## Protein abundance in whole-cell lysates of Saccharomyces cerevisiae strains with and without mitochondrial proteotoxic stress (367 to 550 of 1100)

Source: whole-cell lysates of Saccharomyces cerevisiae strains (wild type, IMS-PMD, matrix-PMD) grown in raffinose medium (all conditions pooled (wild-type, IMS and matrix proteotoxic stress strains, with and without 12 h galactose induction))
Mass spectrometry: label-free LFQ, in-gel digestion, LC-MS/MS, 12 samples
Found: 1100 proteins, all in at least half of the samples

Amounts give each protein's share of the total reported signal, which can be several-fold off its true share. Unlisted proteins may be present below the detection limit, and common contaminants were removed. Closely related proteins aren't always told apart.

| rank | symbol | abundance (%) | found in |
| --- | --- | --- | --- |
| 367 | GDH2 | 0.022 | 12/12 |
| 368 | RPB2 | 0.022 | 12/12 |
| 369 | SUI1 | 0.022 | 12/12 |
| 370 | TUP1 | 0.022 | 12/12 |
| 371 | ADE2 | 0.021 | 12/12 |
| 372 | GDB1 | 0.021 | 12/12 |
| 373 | QCR7 | 0.021 | 12/12 |
| 374 | HYR1 | 0.021 | 12/12 |
| 375 | MVD1 | 0.021 | 12/12 |
| 376 | ASN1 | 0.021 | 12/12 |
| 377 | OLA1 | 0.021 | 11/12 |
| 378 | MBF1 | 0.021 | 12/12 |
| 379 | TRP5 | 0.02 | 10/12 |
| 380 | YFR016C | 0.02 | 11/12 |
| 381 | YMR090W | 0.02 | 12/12 |
| 382 | PRE8 | 0.02 | 12/12 |
| 383 | TPM1 | 0.02 | 12/12 |
| 384 | TIM11 | 0.02 | 7/12 |
| 385 | NQM1 | 0.02 | 12/12 |
| 386 | TMA17 | 0.02 | 12/12 |
| 387 | SSS1 | 0.02 | 8/12 |
| 388 | YPL225W | 0.02 | 11/12 |
| 389 | SRV2 | 0.019 | 10/12 |
| 390 | RPO21 | 0.019 | 11/12 |
| 391 | CDC33 | 0.019 | 10/12 |
| 392 | SSA4 | 0.019 | 12/12 |
| 393 | APT1 | 0.019 | 12/12 |
| 394 | RPL39 | 0.019 | 8/12 |
| 395 | LAP2 | 0.019 | 11/12 |
| 396 | DCS1 | 0.019 | 12/12 |
| 397 | KAP123 | 0.019 | 11/12 |
| 398 | GOR1 | 0.018 | 12/12 |
| 399 | REE1 | 0.018 | 12/12 |
| 400 | CCP1 | 0.018 | 12/12 |
| 401 | SEC4 | 0.018 | 12/12 |
| 402 | HTS1 | 0.018 | 12/12 |
| 403 | ARO1 | 0.018 | 12/12 |
| 404 | CRN1 | 0.018 | 12/12 |
| 405 | PRC1 | 0.018 | 12/12 |
| 406 | CHC1 | 0.018 | 11/12 |
| 407 | COX13 | 0.018 | 7/12 |
| 408 | RPL6B | 0.018 | 10/12 |
| 409 | SCP160 | 0.017 | 10/12 |
| 410 | GAS5 | 0.017 | 12/12 |
| 411 | TUB2 | 0.017 | 10/12 |
| 412 | DYS1 | 0.017 | 12/12 |
| 413 | ATP15 | 0.017 | 9/12 |
| 414 | GLT1 | 0.017 | 12/12 |
| 415 | PRD1 | 0.017 | 12/12 |
| 416 | PRE3 | 0.017 | 12/12 |
| 417 | PRE7 | 0.016 | 12/12 |
| 418 | HSP150 | 0.016 | 11/12 |
| 419 | HSP78 | 0.016 | 10/12 |
| 420 | HIS7 | 0.016 | 12/12 |
| 421 | PRO3 | 0.016 | 12/12 |
| 422 | ARO3 | 0.016 | 12/12 |
| 423 | PCK1 | 0.016 | 12/12 |
| 424 | GLC7 | 0.016 | 11/12 |
| 425 | BAT1 | 0.016 | 12/12 |
| 426 | DPM1 | 0.016 | 8/12 |
| 427 | PUP2 | 0.016 | 12/12 |
| 428 | GCV3 | 0.016 | 12/12 |
| 429 | SDH2 | 0.016 | 9/12 |
| 430 | TYS1 | 0.015 | 10/12 |
| 431 | THR1 | 0.015 | 12/12 |
| 432 | PRE2 | 0.015 | 12/12 |
| 433 | YER156C | 0.015 | 12/12 |
| 434 | ARO2 | 0.015 | 11/12 |
| 435 | NSR1 | 0.014 | 8/12 |
| 436 | DED1 | 0.014 | 7/12 |
| 437 | ETR1 | 0.014 | 12/12 |
| 438 | YPT7 | 0.014 | 12/12 |
| 439 | MTC1 | 0.014 | 12/12 |
| 440 | GSY2 | 0.014 | 12/12 |
| 441 | ATP17 | 0.014 | 7/12 |
| 442 | YRA1 | 0.014 | 9/12 |
| 443 | YBR053C | 0.014 | 11/12 |
| 444 | VMA13 | 0.014 | 10/12 |
| 445 | AIM17 | 0.014 | 12/12 |
| 446 | YJL068C | 0.014 | 12/12 |
| 447 | HSP31 | 0.013 | 12/12 |
| 448 | PRO2 | 0.013 | 12/12 |
| 449 | SMT3 | 0.013 | 12/12 |
| 450 | SHP1 | 0.013 | 12/12 |
| 451 | VMA10 | 0.013 | 12/12 |
| 452 | SCS2 | 0.013 | 12/12 |
| 453 | HEM1 | 0.013 | 11/12 |
| 454 | GTT1 | 0.013 | 12/12 |
| 455 | RIM1 | 0.013 | 12/12 |
| 456 | PUP3 | 0.013 | 12/12 |
| 457 | SAC6 | 0.013 | 12/12 |
| 458 | NDI1 | 0.013 | 12/12 |
| 459 | PRE6 | 0.013 | 12/12 |
| 460 | BBC1 | 0.013 | 12/12 |
| 461 | TIF5 | 0.013 | 8/12 |
| 462 | ATP20 | 0.013 | 10/12 |
| 463 | TIF34 | 0.012 | 9/12 |
| 464 | RPS30B/RPS30A | 0.012 | 8/12 |
| 465 | MDH3 | 0.012 | 10/12 |
| 466 | RPS23B/RPS23A | 0.012 | 8/12 |
| 467 | RPL8A | 0.012 | 8/12 |
| 468 | QNS1 | 0.012 | 10/12 |
| 469 | DYN2 | 0.012 | 12/12 |
| 470 | AIM2 | 0.012 | 12/12 |
| 471 | UBC1 | 0.012 | 12/12 |
| 472 | ADE57 | 0.012 | 10/12 |
| 473 | YMR315W | 0.012 | 10/12 |
| 474 | SEC27 | 0.012 | 12/12 |
| 475 | UBA1 | 0.012 | 12/12 |
| 476 | PUT2 | 0.012 | 11/12 |
| 477 | SOL3 | 0.011 | 12/12 |
| 478 | VMA5 | 0.011 | 8/12 |
| 479 | ACB1 | 0.011 | 12/12 |
| 480 | RTN1 | 0.011 | 12/12 |
| 481 | HSP30 | 0.011 | 9/12 |
| 482 | MLC1 | 0.011 | 12/12 |
| 483 | PRE1 | 0.011 | 12/12 |
| 484 | TPS2 | 0.011 | 12/12 |
| 485 | RPB11 | 0.011 | 12/12 |
| 486 | YSA1 | 0.011 | 12/12 |
| 487 | ARO9 | 0.011 | 12/12 |
| 488 | FUR1 | 0.011 | 12/12 |
| 489 | DOG2/DOG1 | 0.011 | 12/12 |
| 490 | VPS1 | 0.011 | 11/12 |
| 491 | SNF7 | 0.011 | 12/12 |
| 492 | YLR179C | 0.011 | 12/12 |
| 493 | SER33 | 0.011 | 11/12 |
| 494 | RPN8 | 0.011 | 10/12 |
| 495 | COX4 | 0.011 | 10/12 |
| 496 | NDE1 | 0.011 | 10/12 |
| 497 | NOP56 | 0.01 | 8/12 |
| 498 | HPT1 | 0.01 | 12/12 |
| 499 | ALO1 | 0.01 | 12/12 |
| 500 | YMR027W | 0.01 | 10/12 |
| 501 | RNA1 | 0.01 | 10/12 |
| 502 | GUT2 | 0.01 | 12/12 |
| 503 | AIM29 | 0.01 | 12/12 |
| 504 | YHR020W | 0.0099 | 9/12 |
| 505 | DCS2 | 0.0099 | 12/12 |
| 506 | PLB1 | 0.0098 | 10/12 |
| 507 | LSM5 | 0.0098 | 12/12 |
| 508 | YDR341C | 0.0097 | 11/12 |
| 509 | YNL208W | 0.0097 | 12/12 |
| 510 | TOM70 | 0.0096 | 10/12 |
| 511 | AIM21 | 0.0096 | 12/12 |
| 512 | PYC1 | 0.0095 | 11/12 |
| 513 | SNU13 | 0.0095 | 11/12 |
| 514 | NAP1 | 0.0094 | 8/12 |
| 515 | PYP1 | 0.0092 | 9/12 |
| 516 | LHS1 | 0.0092 | 10/12 |
| 517 | ENT3 | 0.0092 | 12/12 |
| 518 | ACS2 | 0.0092 | 10/12 |
| 519 | AIM41 | 0.0091 | 11/12 |
| 520 | HEM15 | 0.0091 | 12/12 |
| 521 | APA1 | 0.0091 | 11/12 |
| 522 | EIS1 | 0.0091 | 12/12 |
| 523 | GPM2 | 0.0091 | 12/12 |
| 524 | FPR3 | 0.0091 | 8/12 |
| 525 | ECM15 | 0.009 | 12/12 |
| 526 | LYS20 | 0.009 | 8/12 |
| 527 | HHT1 | 0.0089 | 12/12 |
| 528 | PTC2 | 0.0088 | 12/12 |
| 529 | PHO3 | 0.0088 | 10/12 |
| 530 | GUA1 | 0.0087 | 9/12 |
| 531 | MNP1 | 0.0086 | 12/12 |
| 532 | TUB1 | 0.0086 | 7/12 |
| 533 | RPN9 | 0.0086 | 12/12 |
| 534 | RPN1 | 0.0085 | 12/12 |
| 535 | ARG7 | 0.0084 | 11/12 |
| 536 | CLU1 | 0.0084 | 7/12 |
| 537 | CUB1 | 0.0084 | 10/12 |
| 538 | RFS1 | 0.0084 | 12/12 |
| 539 | GAS3 | 0.0084 | 12/12 |
| 540 | DDR48 | 0.0084 | 8/12 |
| 541 | CTT1 | 0.0083 | 9/12 |
| 542 | ILV2 | 0.0083 | 12/12 |
| 543 | ARC15 | 0.0083 | 9/12 |
| 544 | EXG1 | 0.0082 | 10/12 |
| 545 | DEF1 | 0.0082 | 11/12 |
| 546 | YPT31 | 0.0082 | 12/12 |
| 547 | CYT1 | 0.0082 | 10/12 |
| 548 | CAP1 | 0.0081 | 12/12 |
| 549 | SEC28 | 0.0081 | 9/12 |
| 550 | SKP1 | 0.0081 | 11/12 |